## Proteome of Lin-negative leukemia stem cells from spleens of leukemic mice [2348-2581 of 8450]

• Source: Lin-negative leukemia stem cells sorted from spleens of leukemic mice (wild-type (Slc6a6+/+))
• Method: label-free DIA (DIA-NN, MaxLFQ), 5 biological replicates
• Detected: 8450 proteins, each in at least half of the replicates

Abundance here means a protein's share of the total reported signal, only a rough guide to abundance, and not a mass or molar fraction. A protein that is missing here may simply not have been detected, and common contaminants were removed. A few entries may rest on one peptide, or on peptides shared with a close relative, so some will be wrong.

rank	gene	accession	protein_name	amount (ppm)
2348	Mrpl57	Q9CQF8	Large ribosomal subunit protein mL63	70
2349	Iqgap2	Q3UQ44	Ras GTPase-activating-like protein IQGAP2	70
2350	Aco1	P28271	Cytoplasmic aconitate hydratase	70
2351	Ppwd1	Q8CEC6	Peptidylprolyl isomerase domain and WD repeat-containing protein 1	70
2352	Rnf114	Q9ET26	E3 ubiquitin-protein ligase RNF114	70
2353	Setd7	Q8VHL1	Histone-lysine N-methyltransferase SETD7	70
2354	Ormdl2	Q9CQZ0	ORM1-like protein 2	70
2355	Trpv2	Q9WTR1	Transient receptor potential cation channel subfamily V member 2	69
2356	Esyt2	Q3TZZ7	Extended synaptotagmin-2	69
2357	Klc2	O88448	Kinesin light chain 2	69
2358	Ncaph	Q8C156	Condensin complex subunit 2	69
2359	Gsdmd	Q9D8T2	Gasdermin-D	69
2360	Psen1	P49769	Presenilin-1	69
2361	Tm9sf4	Q8BH24	Transmembrane 9 superfamily member 4	69
2362	Ints8	Q80V86	Integrator complex subunit 8	69
2363	Dok2	O70469	Docking protein 2	69
2364	Cnot3	Q8K0V4	CCR4-NOT transcription complex subunit 3	69
2365	Tnpo3	Q6P2B1	Transportin-3	69
2366	Rwdd1	Q9CQK7	RWD domain-containing protein 1	69
2367	Lnpk	Q7TQ95	Endoplasmic reticulum junction formation protein lunapark	69
2368	Ankrd17	Q99NH0	Ankyrin repeat domain-containing protein 17	69
2369	Rnf185	Q91YT2	E3 ubiquitin-protein ligase RNF185	69
2370	Kyat3	Q71RI9	Kynurenine--oxoglutarate transaminase 3	69
2371	Vamp3	P63024	Vesicle-associated membrane protein 3	69
2372	Ppa2	Q91VM9	Inorganic pyrophosphatase 2, mitochondrial	69
2373	Bicd2	Q921C5	Protein bicaudal D homolog 2	69
2374	Tbl2	Q9R099	Transducin beta-like protein 2	69
2375	Pex14	Q9R0A0	Peroxisomal membrane protein PEX14	69
2376	Zc3hc1	Q80YV2	Zinc finger C3HC-type protein 1	69
2377	Dars2	Q8BIP0	Aspartate--tRNA ligase, mitochondrial	69
2378	Polr1e	Q8K202	DNA-directed RNA polymerase I subunit RPA49	69
2379	Tex30	Q3TUU5	Testis-expressed protein 30	69
2380	Gapvd1	Q6PAR5	GTPase-activating protein and VPS9 domain-containing protein 1	69
2381	Mfn1	Q811U4	Mitofusin-1	69
2382	Ckap4	Q8BMK4	Cytoskeleton-associated protein 4	69
2383	Dus3l	Q91XI1	tRNA-dihydrouridine(47) synthase [NAD(P)(+)]-like	69
2384	Arf6	P62331	ADP-ribosylation factor 6	69
2385	Rad23a	P54726	UV excision repair protein RAD23 homolog A	69
2386	Fip1l1	Q9D824	Pre-mRNA 3'-end-processing factor FIP1	69
2387	Hacd3	Q8K2C9	Very-long-chain (3R)-3-hydroxyacyl-CoA dehydratase 3	69
2388	Mettl17	Q3U2U7	Ribosome assembly protein METTL17, mitochondrial	69
2389	Acap1	Q8K2H4	Arf-GAP with coiled-coil, ANK repeat and PH domain-containing protein 1	69
2390	Apoo	Q9DCZ4	MICOS complex subunit Mic26	69
2391	Acp6	Q8BP40	Lysophosphatidic acid phosphatase type 6	69
2392	Nt5dc1	Q8C5P5	5'-nucleotidase domain-containing protein 1	69
2393	Scaf11	E9PZM7	SR-related CTD-associated factor 11	69
2394	Lgals3	P16110	Galectin-3	68
2395	Ago2	Q8CJG0	Protein argonaute-2	68
2396	Padi2	Q08642	Protein-arginine deiminase type-2	68
2397	Tax1bp1	Q3UKC1	Tax1-binding protein 1 homolog	68
2398	Mrpl39	Q9JKF7	Large ribosomal subunit protein mL39	68
2399	Cnot9	Q9JKY0	CCR4-NOT transcription complex subunit 9	68
2400	Polr2g	P62488	DNA-directed RNA polymerase II subunit RPB7	68
2401	Aamp	J3QN89	Angio-associated migratory protein	68
2402	Mrps5	Q99N87	Small ribosomal subunit protein uS5m	68
2403	Uba6	Q8C7R4	Ubiquitin-like modifier-activating enzyme 6	68
2404	Ndc1	Q8VCB1	Nucleoporin NDC1	68
2405	Kif5b	Q61768	Kinesin-1 heavy chain	68
2406	Mafg	O54790	Transcription factor MafG	68
2407	Ahnak	E9Q616	AHNAK nucleoprotein (desmoyokin)	68
2408	Mdp1	Q9D967	Magnesium-dependent phosphatase 1	68
2409	Ipo11	Q8K2V6	Importin-11	68
2410	Wdr26	Q8C6G8	WD repeat-containing protein 26	68
2411	Derpc	P0CG14	Decreased expression in renal and prostate cancer protein	68
2412	Pacs1	Q8K212	Phosphofurin acidic cluster sorting protein 1	68
2413	Epdr1	Q99M71	Mammalian ependymin-related protein 1	68
2414	Casp8	O89110	Caspase-8	68
2415	Ppp1r10	Q80W00	Serine/threonine-protein phosphatase 1 regulatory subunit 10	68
2416	Abcb7	Q61102	Iron-sulfur clusters transporter ABCB7, mitochondrial	68
2417	Hectd1	Q69ZR2	E3 ubiquitin-protein ligase HECTD1	68
2418	Vkorc1l1	Q6TEK5	Vitamin K epoxide reductase complex subunit 1-like protein 1	68
2419	Sec24b	Q80ZX0	Sec24-related gene family, member B (S. cerevisiae)	67
2420	Mbnl3	Q8R003	Muscleblind-like protein 3	67
2421	Atf7ip	Q7TT18	Activating transcription factor 7-interacting protein 1	67
2422	Gnl3l	Q6PGG6	Guanine nucleotide-binding protein-like 3-like protein	67
2423	Tcf12	Q61286	Transcription factor 12	67
2424	Snip1	Q8BIZ6	Smad nuclear-interacting protein 1	67
2425	Sin3a	Q60520	Paired amphipathic helix protein Sin3a	67
2426	Vamp5	Q9Z2P8	Vesicle-associated membrane protein 5	67
2427	Leo1	Q5XJE5	RNA polymerase-associated protein LEO1	67
2428	Comtd1	Q8BIG7	Catechol O-methyltransferase domain-containing protein 1	67
2429	Arl3	Q9WUL7	ADP-ribosylation factor-like protein 3	67
2430	Slc35b2	Q91ZN5	Adenosine 3'-phospho 5'-phosphosulfate transporter 1	67
2431	Rad50	P70388	DNA repair protein RAD50	67
2432	Mrpl58	Q8R035	Large ribosomal subunit protein mL62	67
2433	Rasa1	E9PYG6	RAS p21 protein activator 1	67
2434	Ptpn11	P35235	Tyrosine-protein phosphatase non-receptor type 11	67
2435	Rpa3	Q9CQ71	Replication protein A 14 kDa subunit	67
2436	Rmdn3	Q3UJU9	Regulator of microtubule dynamics protein 3	67
2437	IntS13	Q8QZV7	Integrator complex subunit 13	67
2438	Ptprcap	Q64697	Protein tyrosine phosphatase receptor type C-associated protein	67
2439	Msra	Q9D6Y7	Mitochondrial peptide methionine sulfoxide reductase	67
2440	Vps26b	Q8C0E2	Vacuolar protein sorting-associated protein 26B	67
2441	Mettl1	Q9Z120	tRNA (guanine-N(7)-)-methyltransferase	67
2442	Sltm	Q8CH25	SAFB-like transcription modulator	66
2443	Stxbp5	Q8K400	Syntaxin-binding protein 5	66
2444	Mrps7	Q80X85	Small ribosomal subunit protein uS7m	66
2445	Ppp4r2	Q0VGB7	Serine/threonine-protein phosphatase 4 regulatory subunit 2	66
2446	Skap2	Q3UND0	Src kinase-associated phosphoprotein 2	66
2447	Ktn1	Q61595	Kinectin	66
2448	Casp1	P29452	Caspase-1	66
2449	Zfpm1	O35615	Zinc finger protein ZFPM1	66
2450	Polr1a	O35134	DNA-directed RNA polymerase I subunit RPA1	66
2451	Pls1	Q3V0K9	Plastin-1	66
2452	Adgb	G3UZ78	Androglobin	66
2453	Ugp2	Q91ZJ5	UTP--glucose-1-phosphate uridylyltransferase	66
2454	Ndufaf4	Q9D1H6	NADH dehydrogenase [ubiquinone] 1 alpha subcomplex assembly factor 4	66
2455	Mrpl4	Q9DCU6	Large ribosomal subunit protein uL4m	66
2456	Abitram	Q80ZQ9	Protein Abitram	66
2457	Znf638	Q61464	Zinc finger protein 638	66
2458	Cdc123	Q8CII2	Translation initiation factor eIF2 assembly protein	66
2459	Ppp2r5d	Q7TNL5	Serine/threonine-protein phosphatase 2A 56 kDa regulatory subunit	66
2460	Nup43	P59235	Nucleoporin Nup43	66
2461	Ctsc	P97821	Dipeptidyl peptidase 1	66
2462	Lrch3	Q8BVU0	DISP complex protein LRCH3	65
2463	Tpx2	A2APB8	Targeting protein for Xklp2	65
2464	Wdr76	A6PWY4	WD repeat-containing protein 76	65
2465	Surf1	P09925	Surfeit locus protein 1	65
2466	Ubr4	A2AN08	E3 ubiquitin-protein ligase UBR4	65
2467	Pafah2	Q8VDG7	Platelet-activating factor acetylhydrolase 2, cytoplasmic	65
2468	Mycbp2	Q7TPH6	E3 ubiquitin-protein ligase MYCBP2	65
2469	Aspscr1	Q8VBT9	Tether containing UBX domain for GLUT4	65
2470	Tmem160	Q9D938	Transmembrane protein 160	65
2471	Dcun1d1	Q9QZ73	DCN1-like protein 1	65
2472	Ccnt1	Q9QWV9	Cyclin-T1	65
2473	Rab4a	P56371	Ras-related protein Rab-4A	65
2474	Syne2	Q6ZWQ0	Nesprin-2	65
2475	Pla2g15	Q8VEB4	Lysosomal phospholipase A and acyltransferase	65
2476	Tmem209	Q8BRG8	Transmembrane protein 209	65
2477	Ints12	Q9D168	Integrator complex subunit 12	65
2478	Osbp	Q3B7Z2	Oxysterol-binding protein 1	65
2479	Sec63	Q8VHE0	Translocation protein SEC63 homolog	65
2480	Scyl2	Q8CFE4	SCY1-like protein 2	65
2481	Ppp4c	P97470	Serine/threonine-protein phosphatase 4 catalytic subunit	65
2482	Dhodh	O35435	Dihydroorotate dehydrogenase (quinone), mitochondrial	65
2483	Eci2	Q9WUR2	Enoyl-CoA delta isomerase 2	65
2484	Acsl1	P41216	Long-chain-fatty-acid--CoA ligase 1	65
2485	Mars2	Q499X9	Methionine--tRNA ligase, mitochondrial	65
2486	Cert1	Q9EQG9	Ceramide transfer protein	65
2487	Atp6v1h	Q8BVE3	V-type proton ATPase subunit H	65
2488	Slc25a13	Q9QXX4	Electrogenic aspartate/glutamate antiporter SLC25A13, mitochondrial	65
2489	Cyp20a1	Q8BKE6	Cytochrome P450 20A1	65
2490	Sptan1	P16546	Spectrin alpha chain, non-erythrocytic 1	65
2491	Aarsd1	Q3THG9	Alanyl-tRNA editing protein Aarsd1	64
2492	Atp13a1	Q9EPE9	Endoplasmic reticulum transmembrane helix translocase	64
2493	Casp6	O08738	Caspase-6	64
2494	Pfdn6	Q03958	Prefoldin subunit 6	64
2495	Esf1	Q3V1V3	ESF1 homolog	64
2496	Hscb	Q8K3A0	Iron-sulfur cluster co-chaperone protein HscB	64
2497	Dbt	P53395	Lipoamide acyltransferase component of branched-chain alpha-keto acid dehydrogenase complex, mitochondrial	64
2498	Gss	P51855	Glutathione synthetase	64
2499	Tgtp2/Tgtp1	Q3T9E4	T-cell-specific guanine nucleotide triphosphate-binding protein 2	64
2500	Mrps18b	Q99N84	Small ribosomal subunit protein mS40	64
2501	Syne3	Q4FZC9	Nesprin-3	64
2502	Pafah1b3	Q61205	Platelet-activating factor acetylhydrolase IB subunit alpha1	64
2503	Padi4	Q9Z183	Protein-arginine deiminase type-4	64
2504	Pf4	Q9Z126	Platelet factor 4	64
2505	Thoc3	Q8VE80	THO complex subunit 3	64
2506	Mrps16	Q9CPX7	Small ribosomal subunit protein bS16m	64
2507	Xpo7	Q9EPK7	Exportin-7	64
2508	Tmx4	Q8C0L0	Thioredoxin-related transmembrane protein 4	64
2509	Vps8	Q0P5W1	Vacuolar protein sorting-associated protein 8 homolog	64
2510	Ckap5	A2AGT5	Cytoskeleton-associated protein 5	64
2511	Znf385a	Q8VD12	Zinc finger protein 385A	64
2512	Prcp	Q7TMR0	Lysosomal Pro-X carboxypeptidase	64
2513	Cul4b	A2A432	Cullin-4B	64
2514	Rpp38	Q80UU2	Ribonuclease P protein subunit p38	64
2515	Ttr	P07309	Transthyretin	64
2516	Myo18a	Q9JMH9	Unconventional myosin-XVIIIa	64
2517	Nudt14	Q9D142	Uridine diphosphate glucose pyrophosphatase NUDT14	64
2518	Trip12	G5E870	E3 ubiquitin-protein ligase TRIP12	64
2519	Wasf2	Q8BH43	Actin-binding protein WASF2	64
2520	Chmp2b	Q8BJF9	Charged multivesicular body protein 2b	63
2521	Ell	O08856	RNA polymerase II elongation factor ELL	63
2522	Mphosph6	Q9D1Q1	M-phase phosphoprotein 6	63
2523	Mrps26	Q80ZS3	Small ribosomal subunit protein mS26	63
2524	Sh3glb1	Q9JK48	Endophilin-B1	63
2525	Banf1	O54962	Barrier-to-autointegration factor	63
2526	Pdxp	P60487	Chronophin	63
2527	Bcr	Q6PAJ1	Breakpoint cluster region protein	63
2528	Htatip2	Q9Z2G9	Protein HTATIP2	63
2529	Ash2l	Q91X20	Set1/Ash2 histone methyltransferase complex subunit ASH2	63
2530	Lsg1	Q3UM18	Large subunit GTPase 1 homolog	63
2531	Cirbp	P60824	Cold-inducible RNA-binding protein	63
2532	Acadsb	Q9DBL1	Short/branched chain specific acyl-CoA dehydrogenase, mitochondrial	63
2533	Pfkm	P47857	ATP-dependent 6-phosphofructokinase, muscle type	63
2534	Rap2c	Q8BU31	Ras-related protein Rap-2c	63
2535	Mrpl19	Q9D338	Large ribosomal subunit protein bL19m	63
2536	Ddx31	Q6NZQ2	ATP-dependent DNA helicase DDX31	63
2537	Pdhx	Q8BKZ9	Pyruvate dehydrogenase protein X component, mitochondrial	63
2538	Gns	Q8BFR4	N-acetylglucosamine-6-sulfatase	63
2539	Dis3l2	Q8CI75	DIS3-like exonuclease 2	63
2540	Tsg101	Q61187	Tumor susceptibility gene 101 protein	63
2541	Ctsa	P16675	Lysosomal protective protein	63
2542	Gosr2	O35166	Golgi SNAP receptor complex member 2	63
2543	Cops7b	Q8BV13	COP9 signalosome complex subunit 7b	63
2544	Mrps18a	Q99N85	Large ribosomal subunit protein mL66	63
2545	Stat3	P42227	Signal transducer and activator of transcription 3	63
2546	Nop53	Q8BK35	Ribosome biogenesis protein NOP53	62
2547	Pop4	Q9CR08	Ribonuclease P protein subunit p29	62
2548	Zmiz1	Q6P1E1	Zinc finger MIZ domain-containing protein 1	62
2549	Vps36	Q91XD6	Vacuolar protein-sorting-associated protein 36	62
2550	Sipa1	P46062	Signal-induced proliferation-associated protein 1	62
2551	Ado	Q6PDY2	2-aminoethanethiol dioxygenase	62
2552	Ube2a	Q9Z255	Ubiquitin-conjugating enzyme E2 A	62
2553	Tradd	Q3U0V2	Tumor necrosis factor receptor type 1-associated DEATH domain protein	62
2554	Ube2v1	Q9CZY3	Ubiquitin-conjugating enzyme E2 variant 1	62
2555	Pcbd2	Q9CZL5	Pterin-4-alpha-carbinolamine dehydratase 2	62
2556	Ano8	Q6PB70	Anoctamin-8	62
2557	Trmt5	Q9D0C4	tRNA (guanine(37)-N(1))-methyltransferase	62
2558	Rhot1	Q8BG51	Mitochondrial Rho GTPase 1	62
2559	Polr1c	P52432	DNA-directed RNA polymerases I and III subunit RPAC1	62
2560	Mre11	Q61216	Double-strand break repair protein MRE11	62
2561	Gigyf2	Q6Y7W8	GRB10-interacting GYF protein 2	62
2562	Psap	Q61207	Prosaposin	62
2563	Carnmt1	Q80UY1	Carnosine N-methyltransferase	62
2564	Man2a1	P27046	Alpha-mannosidase 2	62
2565	Rab3gap2	Q8BMG7	Rab3 GTPase-activating protein non-catalytic subunit	62
2566	Ythdc1	E9Q5K9	YTH domain-containing protein 1	62
2567	Vwa5a	Q99KC8	von Willebrand factor A domain-containing protein 5A	62
2568	Vac14	Q80WQ2	Protein VAC14 homolog	62
2569	Slc4a1	P04919	Band 3 anion transport protein	62
2570	Atp6v0d1	P51863	V-type proton ATPase subunit d 1	62
2571	Lig3	P97386	DNA ligase 3	61
2572	Apaf1	O88879	Apoptotic protease-activating factor 1	61
2573	Sp100	O35892	Nuclear autoantigen Sp-100	61
2574	Nup188	Q6ZQH8	Nucleoporin NUP188	61
2575	Prrc2b	Q7TPM1	Protein PRRC2B	61
2576	Ddx24	Q9ESV0	ATP-dependent RNA helicase DDX24	61
2577	Fto	Q8BGW1	Alpha-ketoglutarate-dependent dioxygenase FTO	61
2578	Snx27	Q3UHD6	Sorting nexin-27	61
2579	Rida	P52760	2-iminobutanoate/2-iminopropanoate deaminase	61
2580	Mrpl34	Q99N91	Large ribosomal subunit protein bL34m	61
2581	Usp48	Q3V0C5	Ubiquitin carboxyl-terminal hydrolase 48	61